Title: Homo sapiens ILVBL 2-hydroxyacyl-CoA lyase 2 (entries 1 to 227 of 909)

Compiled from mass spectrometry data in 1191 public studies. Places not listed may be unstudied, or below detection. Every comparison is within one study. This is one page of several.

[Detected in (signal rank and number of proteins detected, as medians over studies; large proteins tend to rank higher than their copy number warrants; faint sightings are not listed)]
  chorionic villi	rank 77 of 1100 (2 studies, 65 to 89)
  retinal pigment epithelium	rank 230 of 7100 (1 study)
  liver endothelial cells	rank 270 of 8400 (1 study)
  blood outgrowth endothelial cells	rank 270 of 8300 (1 study)
  bile duct	rank 210 of 4600 (1 study)
  brain endothelial cells	rank 290 of 8500 (1 study)
  iris	rank 170 of 2800 (1 study)
  lung endothelial cells	rank 300 of 8500 (1 study)
  kidney endothelial cells	rank 300 of 8500 (1 study)
  cardiac endothelial cells	rank 310 of 8400 (1 study)
  placental villi	rank 210 of 3200 (1 study)
  NUGC-4 cells	rank 210 of 2300 (1 study)
  placental villi (Homo sapiens with Zika virus)	rank 260 of 3200 (1 study)
  RT-112 cells	rank 280 of 2600 (1 study)
  D283 Med cells	rank 600 of 9600 (1 study)
  cultured adipocytes	rank 500 of 6000 (1 study)
  low-grade serous ovarian cancer cells	rank 390 of 3400 (1 study)
  intestinal organoid monolayers (Homo sapiens with microbial community)	rank 540 of 6300 (1 study)
  jejunal enterocytes	rank 540 of 6200 (1 study)
  internal thoracic artery endothelial cells	rank 390 of 3000 (1 study)
  MKN45 cells	rank 370 of 2400 (1 study)
  C3A cells	rank 450 of 3400 (1 study)
  adipocytes	rank 490 of 3700 (2 studies, 190 to 780)
  jejunal mucosa	rank 650 of 6400 (1 study)
  induced hepatocytes	rank 630 of 5900 (1 study)
  organotypic epidermis	rank 680 of 6700 (1 study)
  kidney tubulointerstitium	rank 690 of 6800 (1 study)
  adrenal medulla	rank 410 of 2400 (1 study)
  placenta barrier model	rank 720 of 7000 (1 study)
  intestinal epithelial cell monolayers	rank 640 of 5500 (1 study)
  UPMM3 cells	rank 500 of 3200 (1 study)
  bone marrow stromal stem cells	rank 540 of 3700 (1 study)
  myospheres	rank 440 of 2500 (1 study)
  iPSC-derived endothelial cells	rank 740 of 6700 (1 study)
  H4 cells	rank 650 of 5100 (1 study)
  RH36 cells	rank 600 of 4300 (1 study)
  UPMM2 cells	rank 510 of 3000 (1 study)
  iPSC-derived retinal pigment epithelium	rank 820 of 7600 (1 study)
  adrenal gland	rank 770 of 6300 (3 studies, 550 to 2600)
  PEO1 cells	rank 780 of 6300 (1 study)
  enteroids	rank 780 of 6300 (1 study)
  SW1710 cells	rank 500 of 2500 (1 study)
  prostate cancer organoids	rank 840 of 7100 (1 study)
  small intestine epithelium	rank 300 of 890 (1 study)
  QBI-293 cells	rank 850 of 7000 (1 study)
  liver spheroids	rank 620 of 3700 (2 studies, 610 to 630)
  valve interstitial cells	rank 890 of 7600 (1 study)
  BxPC-3 cells	rank 600 of 3400 (2 studies, 600 to 610)
  midbrain organoids	rank 830 of 6300 (1 study)
  jejunal enteroids	rank 860 of 6700 (1 study)
  OV231 cells	rank 920 of 7200 (1 study)
  kidney cortex	rank 740 of 4600 (2 studies, 640 to 840)
  HBLAK cells	rank 550 of 2400 (1 study)
  right ventricle myocardium	rank 580 of 2600 (1 study)
  iPSC-derived cardioids	rank 780 of 4600 (1 study)
  right atrium	rank 840 of 5200 (2 studies, 830 to 840)
  proximal tubular epithelial cells	rank 930 of 6400 (1 study)
  bladder cancer cell lines	rank 820 of 4900 (1 study)
  UPMD2 cells	rank 660 of 3200 (1 study)
  hepatocytes	rank 700 of 3500 (7 studies, 580 to 1000)
  MDA-MB-231-LM2 cells	rank 890 of 5600 (1 study)
  patient-derived glioblastoma cells	rank 760 of 4100 (1 study)
  heart left ventricle	rank 660 of 3100 (5 studies, 630 to 1500)
  subcutaneous adipose tissue	rank 760 of 3900 (3 studies, 750 to 2400)
  HSMM-C3 cells	rank 780 of 4100 (1 study)
  LS180 cells	rank 1300 of 11000 (1 study)
  anterior lens capsule	rank 900 of 5500 (1 study)
  aortic endothelial cells	rank 970 of 6100 (2 studies, 330 to 1600)
  paraganglioma	rank 730 of 3500 (1 study)
  interventricular septum	rank 920 of 5400 (1 study)
  coronary artery endothelial cells	rank 700 of 3100 (3 studies, 510 to 1600)
  left ventricle	rank 890 of 5000 (5 studies, 580 to 1600)
  COR-L24 cells	rank 1200 of 8500 (1 study)
  right atrial appendage	rank 800 of 3900 (1 study)
  prostate tumor orthograft (Homo sapiens with Mus musculus)	rank 690 of 3000 (1 study)
  skin organoid epidermis	rank 1100 of 7100 (1 study)
  left atrium	rank 930 of 5300 (1 study)
  Ishikawa cells	rank 950 of 5400 (2 studies, 730 to 1200)
  diffuse intrinsic pontine glioma cells	rank 670 of 2600 (1 study)
  HFE145 cells	rank 640 of 2400 (1 study)
  pericytes	rank 1100 of 6500 (1 study)
  CHLA-266 cells	rank 710 of 2700 (1 study)
  OVCAR-3 cells	rank 1300 of 8700 (2 studies, 840 to 1700)
  craniopharyngioma	rank 820 of 3600 (1 study)
  thoracic aorta	rank 1200 of 6800 (1 study)
  kidney	rank 840 of 3600 (6 studies, 450 to 1900)
  hair shaft	rank 300 of 440 (1 study)
  DAOY cells	rank 1100 of 5900 (2 studies, 770 to 1400)
  SK-BR-3 cells	rank 1100 of 5600 (3 studies, 680 to 2200)
  SW1990 cells	rank 1200 of 7000 (1 study)
  endothelial cells	rank 960 of 4300 (1 study)
  1411H cells	rank 670 of 2100 (1 study)
  HepAD38 cells	rank 970 of 4400 (1 study)
  cultured breast cell line	rank 1200 of 6900 (1 study)
  osteoblasts	rank 1200 of 7100 (1 study)
  liver	rank 1000 of 4700 (21 studies, middle half 820 to 1200)
  BT-474 cells	rank 1200 of 6100 (3 studies, 400 to 3400)
  MCF7-TR cells	rank 840 of 3100 (1 study)
  SK-N-BE(2) cells (Homo sapiens with Human alphaherpesvirus 3)	rank 1100 of 5600 (1 study)
  NCI-H660 cells	rank 1500 of 9500 (1 study)
  PeTa cells	rank 920 of 3700 (1 study)
  HSC-6 cells	rank 870 of 3200 (1 study)
  fibroblasts (Homo sapiens with Human betaherpesvirus 5)	rank 1300 of 6900 (1 study)
  A549 cells (Homo sapiens with Human adenovirus C serotype 5)	rank 1100 of 5600 (1 study)
  HFF-1 cells (Homo sapiens with Human betaherpesvirus 5)	rank 1100 of 5100 (1 study)
  BT12 cells	rank 750 of 2400 (1 study)
  differentiated neural progenitor cells	rank 1200 of 5900 (1 study)
  WaGa cells (Homo sapiens with Merkel cell polyomavirus)	rank 1000 of 4200 (1 study)
  bronchoalveolar lavage fluid	rank 1100 of 4600 (1 study)
  hepatic stellate cells	rank 1300 of 6400 (1 study)
  placenta	rank 630 of 1600 (3 studies, 460 to 810)
  fibroblasts (Homo sapiens with human cytomegalovirus)	rank 1300 of 6600 (1 study)
  Ewing sarcoma cells	rank 1400 of 7300 (1 study)
  1321N1 cells	rank 1700 of 11000 (1 study)
  LNCaP AI cells	rank 1300 of 6700 (1 study)
  SCC-25 cells	rank 910 of 3300 (1 study)
  retina	rank 1000 of 4100 (2 studies, 620 to 1400)
  NB1 cells	rank 1500 of 8300 (2 studies, 1400 to 1600)
  synovial fibroblasts	rank 1200 of 6000 (1 study)
  MKL-1 cells (Homo sapiens with Merkel cell polyomavirus)	rank 1000 of 3900 (1 study)
  A673 cells	rank 1300 of 5900 (2 studies, 960 to 1600)
  HFFF-TERT fibroblasts (Homo sapiens with Human betaherpesvirus 5)	rank 1400 of 7000 (2 studies, 760 to 2000)
  myocardium	rank 870 of 2800 (1 study)
  cardiac microtissue	rank 940 of 3300 (1 study)
  HFFF-TERT fibroblasts (Homo sapiens with human cytomegalovirus)	rank 1300 of 5800 (1 study)
  amnion	rank 760 of 2100 (1 study)
  skeletal muscle myotubes	rank 970 of 3400 (2 studies, 400 to 1500)
  Purkinje cells	rank 970 of 3400 (1 study)
  gastric cancer cell lines	rank 1400 of 7500 (1 study)
  SK-MEL-239 cells	rank 1200 of 4700 (1 study)
  monocyte-derived macrophages	rank 1100 of 4300 (9 studies, middle half 1100 to 1600)
  primary hepatocytes	rank 1200 of 4900 (3 studies, 800 to 1500)
  LM2 cells	rank 1500 of 7400 (1 study)
  neuroblastoma cells	rank 1000 of 3800 (1 study)
  left ventricle myocardium	rank 890 of 2700 (2 studies, 470 to 1300)
  K029A cells	rank 1400 of 6600 (1 study)
  U-87 MG cells	rank 1200 of 5200 (4 studies, 960 to 2000)
  granulosa cells	rank 1100 of 4000 (4 studies, 860 to 1400)
  pericytes (Homo sapiens with Severe acute respiratory syndrome coronavirus 2)	rank 1400 of 6500 (1 study)
  SK-MEL-28 cells	rank 1500 of 7000 (2 studies, 1100 to 1800)
  RD cells	rank 1600 of 7700 (2 studies, 990 to 2100)
  pancreas	rank 1200 of 4500 (5 studies, 910 to 1600)
  iPSC-derived astrocytes	rank 1500 of 6800 (4 studies, 840 to 2200)
  SGBS preadipocytes	rank 910 of 2600 (1 study)
  cultured cancer cells	rank 1600 of 8300 (1 study)
  microglia	rank 1500 of 7200 (1 study)
  pericytes (Homo sapiens with Human immunodeficiency virus 1 with Severe acute respiratory syndrome coronavirus 2)	rank 1400 of 6500 (1 study)
  SW1463 cells	rank 1700 of 8600 (1 study)
  astrocytes (Homo sapiens with Severe acute respiratory syndrome coronavirus 2)	rank 1300 of 5600 (1 study)
  HFF cells infected with parasites (Toxoplasma gondii with Homo sapiens)	rank 1100 of 4000 (1 study)
  low-grade serous ovarian carcinoma cell lines	rank 1300 of 5500 (1 study)
  Hs 578T cells	rank 1400 of 5800 (1 study)
  synovial membrane	rank 1500 of 7000 (1 study)
  decidua	rank 790 of 1900 (1 study)
  nasal epithelium ALI culture (Homo sapiens with Severe acute respiratory syndrome coronavirus 2)	rank 1200 of 4300 (1 study)
  endometrium	rank 1100 of 4000 (1 study)
  neural progenitor cells	rank 1500 of 6500 (4 studies, 720 to 2600)
  Huh7 cells	rank 1600 of 7200 (11 studies, middle half 1100 to 2100)
  astrocytes (Homo sapiens with Human immunodeficiency virus 1 with Severe acute respiratory syndrome coronavirus 2)	rank 1400 of 5600 (1 study)
  testis	rank 1100 of 3900 (2 studies, 280 to 2000)
  liver sinusoidal endothelial cells	rank 1500 of 6800 (1 study)
  pancreatic cancer cells	rank 1500 of 6300 (3 studies, 1300 to 3200)
  KYSE-270 cells	rank 1700 of 8300 (1 study)
  HEK293A cells	rank 1200 of 4400 (1 study)
  AsPC-1 cells	rank 1400 of 5300 (2 studies)
  HUVEC	rank 1500 of 6500 (5 studies, 280 to 2500)
  articular chondrocytes	rank 1600 of 7200 (1 study)
  SK-N-BE(2) cells	rank 1500 of 6600 (2 studies, 1100 to 1900)
  myoblasts	rank 1100 of 3400 (1 study)
  cortical organoids	rank 1300 of 4900 (4 studies, 780 to 1800)
  HFFF2 cells (Homo sapiens with Human betaherpesvirus 5)	rank 1600 of 6800 (1 study)
  PC-3 cells	rank 1400 of 5800 (10 studies, middle half 1200 to 1700)
  nasal epithelium ALI culture	rank 1200 of 4300 (1 study)
  iPSC-derived cardiomyocytes	rank 1500 of 6000 (7 studies, 960 to 2100)
  LM3 cells	rank 1400 of 5300 (1 study)
  intestine	rank 970 of 2600 (1 study)
  colon goblet cells	rank 1600 of 6800 (1 study)
  myoblasts (Homo sapiens with Zika virus)	rank 1100 of 3300 (1 study)
  esophagus	rank 1300 of 4600 (4 studies, 550 to 3400)
  OPM-2 cells	rank 1700 of 8100 (1 study)
  exocrine pancreas	rank 1500 of 5800 (2 studies, 1300 to 1700)
  peripheral blood AML blasts	rank 1400 of 5500 (1 study)
  Hep3B2.1-7 cells	rank 1600 of 6600 (1 study)
  lung microvascular endothelial cells	rank 1300 of 4600 (1 study)
  glioma stem cells	rank 1600 of 7000 (3 studies, 1200 to 3400)
  mesenchymal stem cells	rank 1300 of 4800 (4 studies, 880 to 1700)
  HEK293T cells (Homo sapiens with Severe acute respiratory syndrome coronavirus 2)	rank 1400 of 5200 (1 study)
  MNT-1 cells	rank 1500 of 5800 (2 studies, 1000 to 1900)
  pancreatic duct-like organoids	rank 1400 of 5200 (2 studies, 1200 to 1600)
  hESC-derived organoids	rank 1700 of 7200 (1 study)
  MelJuSo cells	rank 1400 of 5000 (2 studies, 1100 to 1700)
  liver metastasis	rank 1600 of 7000 (1 study)
  lentoid bodies	rank 1800 of 8700 (1 study)
  hepatocyte spheroids	rank 1100 of 3200 (3 studies, 910 to 1200)
  NCI-H292 cells	rank 890 of 2000 (1 study)
  Huh7 cells (Homo sapiens with MERS coronavirus)	rank 1600 of 6900 (1 study)
  acute myeloid leukemia cells	rank 1300 of 4300 (1 study)
  92-1 cells	rank 1100 of 2900 (1 study)
  HepG2 cells	rank 1500 of 5800 (21 studies, middle half 1300 to 2100)
  olfactory neuroepithelial cells	rank 1100 of 2900 (1 study)
  left atrial appendage	rank 940 of 2200 (1 study)
  intervertebral disc (Homo sapiens with Mycobacterium tuberculosis)	rank 750 of 1400 (1 study)
  HMC3 cells	rank 1800 of 8100 (2 studies, 1300 to 2300)
  BT-20 cells	rank 1800 of 8100 (1 study)
  MDA-MB-468 cells	rank 1600 of 6200 (4 studies, 1200 to 2700)
  OMM2.3 cells	rank 1200 of 3300 (1 study)
  ovarian tumor	rank 1800 of 7300 (3 studies, 1700 to 1800)
  NCI-H929 cells	rank 1900 of 8500 (1 study)
  stem cell-derived cardiomyocyte aggregates	rank 1300 of 4000 (1 study)
  urinary bladder	rank 1100 of 3100 (2 studies, 600 to 1700)
  iPSC-derived macrophages	rank 1400 of 4500 (4 studies, 560 to 1700)
  LS1034 cells	rank 1800 of 7900 (1 study)
  iPSC-derived neuronal cells	rank 1800 of 7600 (1 study)
  bone marrow mesenchymal stem cells	rank 1500 of 5500 (2 studies, 1400 to 1700)
  bone marrow mesenchymal stromal cells	rank 1400 of 4800 (2 studies, 1200 to 1700)
  WM239A cells	rank 1800 of 7200 (1 study)
  iPSC-derived microglia	rank 1400 of 4800 (4 studies, 1400 to 2900)
  DKFZ-BT40 cells	rank 1600 of 5600 (1 study)
  LGG275 astrocytoma cells	rank 1500 of 5300 (1 study)
  lung adenocarcinoma cells	rank 1800 of 7100 (2 studies, 1700 to 1800)
  esophageal epithelium	rank 1100 of 2500 (1 study)
  meibomian gland carcinoma cells	rank 1300 of 3800 (1 study)
  CD4+ T cells	rank 1900 of 7700 (2 studies, 1700 to 2100)
  epidermis	rank 970 of 2100 (2 studies, 830 to 1100)
  HFFF2 cells	rank 1800 of 6700 (1 study)
  monocytes (Homo sapiens with Zika virus)	rank 1100 of 2800 (1 study)
  iPSC-derived neurons	rank 1900 of 7500 (4 studies, 1100 to 2200)